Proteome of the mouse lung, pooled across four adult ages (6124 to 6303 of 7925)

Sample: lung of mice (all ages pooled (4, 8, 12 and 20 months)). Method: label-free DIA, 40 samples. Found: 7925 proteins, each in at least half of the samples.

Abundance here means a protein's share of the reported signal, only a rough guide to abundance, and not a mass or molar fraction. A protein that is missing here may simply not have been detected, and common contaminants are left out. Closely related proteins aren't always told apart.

  Sgca – Alpha-sarcoglycan [P82350] | 4.3 ppm
  Rpf2 – Ribosome production factor 2 homolog [Q9JJ80] | 4.3 ppm, detected in 35 of 40
  Fry – Protein furry homolog [E9Q8I9] | 4.3 ppm
  Arfip2 – Arfaptin-2 [Q8K221] | 4.3 ppm
  Slc16a3 – Monocarboxylate transporter 4 [P57787] | 4.2 ppm, detected in 34 of 40
  Rp1 – Oxygen-regulated protein 1 [A0A140LHJ6] | 4.2 ppm
  Pacc1 – Proton-activated chloride channel [Q9D771] | 4.2 ppm, detected in 33 of 40
  Pik3cd – Phosphatidylinositol 4,5-bisphosphate 3-kinase catalytic subunit delta isoform [O35904] | 4.2 ppm, detected in 33 of 40
  Heatr6 – HEAT repeat-containing protein 6 [Q6P1G0] | 4.2 ppm
  Abl2 – Tyrosine-protein kinase ABL2 [Q4JIM5] | 4.2 ppm
  Klhl9 – Kelch-like protein 9 [Q6ZPT1] | 4.2 ppm
  Cyld – Ubiquitin carboxyl-terminal hydrolase CYLD [Q80TQ2] | 4.2 ppm, detected in 39 of 40
  Gemin5 – Gem-associated protein 5 [Q8BX17] | 4.2 ppm
  Taf4 – TATA-box-binding protein-associated factor 4 [A0A2I3BPN6] | 4.2 ppm
  Irak3 – Interleukin-1 receptor-associated kinase 3 [Q8K4B2] | 4.2 ppm, detected in 27 of 40
  Traf6 – TNF receptor-associated factor 6 [P70196] | 4.2 ppm, detected in 39 of 40
  Naa35 – N-alpha-acetyltransferase 35, NatC auxiliary subunit [Q6PHQ8] | 4.2 ppm
  Fndc3b – Fibronectin type III domain-containing protein 3B [Q6NWW9] | 4.2 ppm, detected in 39 of 40
  Gbp5 – Guanylate-binding protein 5 [Q8CFB4] | 4.2 ppm
  Rfc2 – Replication factor C subunit 2 [Q9WUK4] | 4.2 ppm
  Crim1 – Cysteine-rich motor neuron 1 protein [Q9JLL0] | 4.2 ppm
  Rps6kb2 – Ribosomal protein S6 kinase beta-2 [Q9Z1M4] | 4.2 ppm
  Dym – Dymeclin [Q8CHY3] | 4.2 ppm
  Arhgap9 – ArhGAP9 [Q1HDU4] | 4.2 ppm
  Usp25 – Ubiquitin carboxyl-terminal hydrolase 25 [P57080] | 4.2 ppm
  Grsf1 – G-rich sequence factor 1 [Q8C5Q4] | 4.2 ppm
  A430005L14Rik – RIKEN cDNA A430005L14 gene [E9PUH0] | 4.2 ppm
  Tm7sf3 – Transmembrane 7 superfamily member 3 [Q9CRG1] | 4.2 ppm
  Chn1 – N-chimaerin [Q91V57] | 4.2 ppm
  Surf6 – Surfeit locus protein 6 [P70279] | 4.2 ppm, detected in 33 of 40
  Ripk3 – Receptor-interacting serine/threonine-protein kinase 3 [Q9QZL0] | 4.2 ppm
  Phip – PH-interacting protein [Q8VDD9] | 4.1 ppm
  Rbm27 – RNA-binding protein 27 [Q5SFM8] | 4.1 ppm
  Abitram – Protein Abitram [Q80ZQ9] | 4.1 ppm
  Noc2l – Nucleolar complex protein 2 homolog [Q9WV70] | 4.1 ppm
  Cdk16 – Cyclin-dependent kinase 16 [Q04735] | 4.1 ppm, detected in 39 of 40
  Hgfac – Hepatocyte growth factor activator serine protease [Q9R098] | 4.1 ppm
  3110082I17Rik – RIKEN cDNA 3110082I17 gene [A0A0G2JEY4] | 4.1 ppm, detected in 38 of 40
  Jun – Transcription factor Jun [P05627] | 4.1 ppm, detected in 34 of 40
  Kidins220 – Kinase D-interacting substrate 220 [A0A1Y7VME9] | 4.1 ppm
  Uroc1 – Urocanate hydratase [Q8VC12] | 4.1 ppm, detected in 22 of 40
  Ppp1r37 – Protein phosphatase 1 regulatory subunit 37 [Q8BKR5] | 4.1 ppm
  Q3TQI7 – Splicing factor C9orf78 homolog | 4.1 ppm, detected in 39 of 40
  Kcnh7 – Voltage-gated inwardly rectifying potassium channel KCNH7 [Q9ER47] | 4.1 ppm, detected in 39 of 40
  Eif2s3y – Eukaryotic translation initiation factor 2 subunit 3, Y-linked [Q9Z0N2] | 4.1 ppm, detected in 20 of 40
  Man1a2 – Mannosyl-oligosaccharide 1,2-alpha-mannosidase IB [P39098] | 4.1 ppm, detected in 38 of 40
  Them4 – Acyl-coenzyme A thioesterase THEM4 [Q3UUI3] | 4.1 ppm
  Ferry3 – FERRY endosomal RAB5 effector complex subunit 3 [Q91YN0] | 4.1 ppm, detected in 39 of 40
  Dmwd – Dystrophia myotonica WD repeat-containing protein [Q08274] | 4.1 ppm
  Ddx59 – Probable ATP-dependent RNA helicase DDX59 [Q9DBN9] | 4.1 ppm, detected in 35 of 40
  Csnk1g2 – Casein kinase I isoform gamma-2 [Q8BVP5] | 4.1 ppm
  Ciao2a – Cytosolic iron-sulfur assembly component 2A [Q9DCL2] | 4.1 ppm, detected in 30 of 40
  Ppp1r3a – Protein phosphatase 1 regulatory subunit 3A [Q99MR9] | 4.1 ppm
  rp9 – Retinitis pigmentosa 9 protein homolog [P97762] | 4.1 ppm
  Spata22 – Spermatogenesis-associated protein 22 [Q5SV06] | 4.1 ppm
  Impact – Protein IMPACT [O55091] | 4.1 ppm
  Maea – E3 ubiquitin-protein transferase MAEA [Q4VC33] | 4.1 ppm
  Bcar3 – Breast cancer anti-estrogen resistance protein 3 homolog [Q9QZK2] | 4.1 ppm
  Lepr – Leptin receptor [P48356] | 4.1 ppm, detected in 39 of 40
  Lysmd2 – LysM and putative peptidoglycan-binding domain-containing protein 2 [Q9D7V2] | 4.1 ppm, detected in 35 of 40
  Etfrf1 – Electron transfer flavoprotein regulatory factor 1 [Q91V16] | 4.1 ppm
  Ttc7a – Tetratricopeptide repeat protein 7A [Q8BGB2] | 4.1 ppm
  Arih2 – E3 ubiquitin-protein ligase ARIH2 [Q9Z1K6] | 4.1 ppm
  Slc35a1 – CMP-sialic acid transporter [Q61420] | 4 ppm, detected in 32 of 40
  Plau – Urokinase-type plasminogen activator [P06869] | 4 ppm
  Bsdc1 – BSD domain-containing protein 1 [Q80Y55] | 4 ppm, detected in 20 of 40
  Nfic – Nuclear factor 1 C-type [P70255] | 4 ppm
  Mfsd6 – Major facilitator superfamily domain-containing protein 6 [Q8CBH5] | 4 ppm
  Akap9 – A-kinase anchor protein 9 [Q70FJ1] | 4 ppm
  Ptpn18 – Tyrosine-protein phosphatase non-receptor type 18 [Q61152] | 4 ppm
  Sdhaf2 – Succinate dehydrogenase assembly factor 2, mitochondrial [Q8C6I2] | 4 ppm
  Ears2 – Nondiscriminating glutamyl-tRNA synthetase EARS2, mitochondrial [Q9CXJ1] | 4 ppm
  Isy1 – Pre-mRNA-splicing factor ISY1 homolog [Q69ZQ2] | 4 ppm
  Epha4 – Ephrin type-A receptor 4 [Q03137] | 4 ppm
  Mgam – Maltase-glucoamylase [A0A571BF69] | 4 ppm, detected in 38 of 40
  Prg3 – Proteoglycan 3 [Q9JL95] | 4 ppm, detected in 33 of 40
  Gstp2 – Glutathione S-transferase P 2 [P46425] | 4 ppm, detected in 33 of 40
  Ift20 – Intraflagellar transport protein 20 homolog [Q61025] | 4 ppm
  Brd1 – Bromodomain-containing protein 1 [G5E8P1] | 4 ppm, detected in 39 of 40
  Pgap1 – GPI inositol-deacylase [Q3UUQ7] | 4 ppm, detected in 39 of 40
  Bri3bp – BRI3-binding protein [Q8BXV2] | 4 ppm
  Wipf2 – WAS/WASL-interacting protein family member 2 [Q6PEV3] | 4 ppm
  Kynu – Kynureninase [Q9CXF0] | 4 ppm, detected in 38 of 40
  Frmd6 – FERM domain-containing protein 6 [Q8C0V9] | 4 ppm
  Kpna1 – Importin subunit alpha-5 [Q60960] | 4 ppm
  Scyl3 – Protein-associating with the carboxyl-terminal domain of ezrin [Q9DBQ7] | 4 ppm
  Ighv1-85 – Immunoglobulin heavy variable 1-85 [A0A075B5Y6] | 4 ppm, detected in 25 of 40
  Znrf2 – E3 ubiquitin-protein ligase ZNRF2 [Q71FD5] | 4 ppm
  Add2 – Beta-adducin [Q9QYB8] | 4 ppm, detected in 34 of 40
  Ddx56 – Probable ATP-dependent RNA helicase DDX56 [Q9D0R4] | 4 ppm, detected in 23 of 40
  Fam210a – Protein FAM210A [Q8BGY7] | 4 ppm, detected in 31 of 40
  Ugt2b17 – UDP-glucuronosyltransferase 2B17 [P17717] | 4 ppm, detected in 20 of 40
  Tmem35a – Novel acetylcholine receptor chaperone [Q9D328] | 4 ppm, detected in 32 of 40
  Rchy1 – RING finger and CHY zinc finger domain-containing protein 1 [Q9CR50] | 3.9 ppm
  Zap70 – Tyrosine-protein kinase ZAP-70 [P43404] | 3.9 ppm
  Ift88 – Intraflagellar transport protein 88 homolog [Q61371] | 3.9 ppm, detected in 35 of 40
  Sytl4 – Synaptotagmin-like protein 4 [Q9R0Q1] | 3.9 ppm
  Actr5 – Actin-related protein 5 [Q80US4] | 3.9 ppm
  Maged1 – Melanoma-associated antigen D1 [Q9QYH6] | 3.9 ppm
  Scarf1 – Scavenger receptor class F member 1 [Q5ND28] | 3.9 ppm
  Lca5 – Lebercilin [Q80ST9] | 3.9 ppm, detected in 30 of 40
  Aasdhppt – L-aminoadipate-semialdehyde dehydrogenase-phosphopantetheinyl transferase [Q9CQF6] | 3.9 ppm
  Saxo2 – Stabilizer of axonemal microtubules 2 [Q8BQB6] | 3.9 ppm, detected in 39 of 40
  Igkv4-53 – Immunoglobulin kappa variable 4-53 [A0A075B677] | 3.9 ppm, detected in 32 of 40
  Pi4kb – Phosphatidylinositol 4-kinase beta [Q8BKC8] | 3.9 ppm
  Mt2 – Metallothionein-2 [P02798] | 3.9 ppm
  Aar2 – Protein AAR2 homolog [Q9D2V5] | 3.9 ppm
  Armh3 – Armadillo-like helical domain-containing protein 3 [Q6PD19] | 3.9 ppm
  Saa4 – Serum amyloid A-4 protein [P31532] | 3.9 ppm, detected in 35 of 40
  Mrps35 – Small ribosomal subunit protein mS35 [Q8BJZ4] | 3.9 ppm
  Eef1akmt1 – EEF1A lysine methyltransferase 1 [Q9CY45] | 3.9 ppm
  Parg – Poly(ADP-ribose) glycohydrolase [O88622] | 3.9 ppm
  Rapgef1 – Rap guanine nucleotide exchange factor (GEF) 1 [A0A5F8MPI9] | 3.9 ppm
  Morc3 – MORC family CW-type zinc finger protein 3 [F7BJB9] | 3.9 ppm
  Ighv1-15 – Immunoglobulin heavy variable 1-15 [A0A0A6YXA5] | 3.9 ppm
  Borcs7 – BLOC-1-related complex subunit 7 [Q9CRC6] | 3.9 ppm, detected in 39 of 40
  Tnfrsf14 – Tumor necrosis factor receptor superfamily member 14 [Q80WM9] | 3.9 ppm
  Tbl3 – Transducin beta-like protein 3 [Q8C4J7] | 3.9 ppm
  Clmn – Calmin [Q8C5W0] | 3.9 ppm
  Bbs9 – Protein PTHB1 [Q811G0] | 3.9 ppm, detected in 37 of 40
  Htra1 – Serine protease HTRA1 [Q9R118] | 3.9 ppm
  Rsl24d1 – Probable ribosome biogenesis protein RLP24 [Q99L28] | 3.9 ppm, detected in 33 of 40
  Elavl2/Elavl3/Elavl4 – ELAV-like protein 2 [Q60899] | 3.9 ppm, detected in 35 of 40
  Med14 – Mediator of RNA polymerase II transcription subunit 14 [A2ABV5] | 3.9 ppm
  Snx15 – Sorting nexin-15 [Q91WE1] | 3.9 ppm, detected in 29 of 40
  Ankrd50 – Ankyrin repeat domain 50 [F7BE84] | 3.9 ppm
  Slc4a1ap – Solute carrier family 4 (anion exchanger), member 1, adaptor protein [E9PX68] | 3.9 ppm
  Irf5 – Interferon regulatory factor 5 [P56477] | 3.9 ppm, detected in 39 of 40
  Cdkn2aipnl – CDKN2AIP N-terminal-like protein [Q9D211] | 3.9 ppm, detected in 36 of 40
  Camlg – Guided entry of tail-anchored proteins factor CAMLG [P49070] | 3.9 ppm
  Olfm4 – Olfactomedin-4 [Q3UZZ4] | 3.9 ppm, detected in 37 of 40
  Tcf4 – Transcription factor 4 [Q60722] | 3.9 ppm
  Rft1 – Man(5)GlcNAc(2)-PP-dolichol translocation protein RFT1 [Q8C3B8] | 3.9 ppm, detected in 39 of 40
  Uhrf2 – E3 ubiquitin-protein ligase UHRF2 [Q7TMI3] | 3.9 ppm
  Ccdc181 – Coiled-coil domain-containing protein 181 [Q80ZU5] | 3.9 ppm
  Tox4 – TOX high mobility group box family member 4 [Q8BU11] | 3.8 ppm
  Tbc1d4 – TBC1 domain family member 4 [Q8BYJ6] | 3.8 ppm
  Spice1 – Spindle and centriole-associated protein 1 [Q8C804] | 3.8 ppm
  Ntaq1 – Protein N-terminal glutamine amidohydrolase [Q80WB5] | 3.8 ppm
  Pnpla2 – Patatin-like phospholipase domain-containing protein 2 [Q8BJ56] | 3.8 ppm
  Bid – BH3-interacting domain death agonist [P70444] | 3.8 ppm
  Gls2 – Glutaminase liver isoform, mitochondrial [Q571F8] | 3.8 ppm, detected in 25 of 40
  Sowahc – Ankyrin repeat domain-containing protein SOWAHC [Q8C0J6] | 3.8 ppm
  Map3k4 – Mitogen-activated protein kinase kinase kinase 4 [O08648] | 3.8 ppm, detected in 39 of 40
  mt-Nd2 – NADH-ubiquinone oxidoreductase chain 2 [P03893] | 3.8 ppm, detected in 31 of 40
  Pfkfb3 – 6-phosphofructo-2-kinase/fructose-2,6-biphosphatase 3 [A2AUP1] | 3.8 ppm
  Hdac4 – Histone deacetylase 4 [Q6NZM9] | 3.8 ppm, detected in 39 of 40
  Plxnd1 – Plexin-D1 [Q3UH93] | 3.8 ppm
  Gnl3l – Guanine nucleotide-binding protein-like 3-like protein [Q6PGG6] | 3.8 ppm, detected in 35 of 40
  Slc43a1 – Large neutral amino acids transporter small subunit 3 [Q8BSM7] | 3.8 ppm, detected in 39 of 40
  Rapgef2 – Rap guanine nucleotide exchange factor 2 [Q8CHG7] | 3.8 ppm
  Paqr4 – Progestin and adipoQ receptor family member 4 [Q9JJE4] | 3.8 ppm
  Rfc3 – Replication factor C subunit 3 [Q8R323] | 3.8 ppm
  Mblac2 – Acyl-coenzyme A thioesterase MBLAC2 [Q8BL86] | 3.8 ppm
  Hectd4 – HECT domain E3 ubiquitin protein ligase 4 [E9Q2E4] | 3.8 ppm
  Htra4 – Serine protease HTRA4 [A2RT60] | 3.8 ppm, detected in 27 of 40
  Pars2 – Probable proline--tRNA ligase, mitochondrial [Q8CFI5] | 3.8 ppm
  Dnajb12 – DnaJ homolog subfamily B member 12 [Q9QYI4] | 3.8 ppm, detected in 37 of 40
  Cdcp1 – CUB domain-containing protein 1 [Q5U462] | 3.8 ppm, detected in 34 of 40
  Fut8 – Alpha-(1,6)-fucosyltransferase [Q9WTS2] | 3.8 ppm
  Atpaf1 – ATP synthase mitochondrial F1 complex assembly factor 1 [Q811I0] | 3.8 ppm, detected in 39 of 40
  Trpc6 – Short transient receptor potential channel 6 [Q61143] | 3.8 ppm
  Fsd1l – FSD1-like protein [Q8BYN5] | 3.8 ppm
  Trim2 – Tripartite motif-containing protein 2 [Q9ESN6] | 3.8 ppm
  Hgd – Homogentisate 1,2-dioxygenase [O09173] | 3.8 ppm, detected in 24 of 40
  Kdm2a – Lysine-specific demethylase 2A [P59997] | 3.8 ppm, detected in 38 of 40
  Mpdz – Multiple PDZ domain protein [Q8VBX6] | 3.8 ppm
  Zc3hav1 – Zinc finger CCCH-type antiviral protein 1 [D3Z5I1] | 3.8 ppm, detected in 27 of 40
  Daam2 – Disheveled-associated activator of morphogenesis 2 [Q80U19] | 3.7 ppm, detected in 39 of 40
  Cln5 – Bis(monoacylglycero)phosphate synthase CLN5 [Q3UMW8] | 3.7 ppm, detected in 38 of 40
  Eif4enif1 – Eukaryotic translation initiation factor 4E transporter [Q9EST3] | 3.7 ppm
  Phykpl – 5-phosphohydroxy-L-lysine phospho-lyase [Q8R1K4] | 3.7 ppm, detected in 38 of 40
  Dhrs13 – Dehydrogenase/reductase SDR family member 13 [Q5SS80] | 3.7 ppm
  Arid4b – AT-rich interactive domain-containing protein 4B [A2CG63] | 3.7 ppm
  Abhd2 – Monoacylglycerol lipase ABHD2 [Q9QXM0] | 3.7 ppm, detected in 38 of 40
  Ncoa7 – Nuclear receptor coactivator 7 [Q6DFV7] | 3.7 ppm
  Impa2 – Inositol monophosphatase 2 [Q91UZ5] | 3.7 ppm
  Upf3b – UPF3 regulator of nonsense transcripts homolog B (yeast) [Q3ULL6] | 3.7 ppm
  Rint1 – RAD50-interacting protein 1 [Q8BZ36] | 3.7 ppm
  Gfm2 – Ribosome-releasing factor 2, mitochondrial [Q8R2Q4] | 3.7 ppm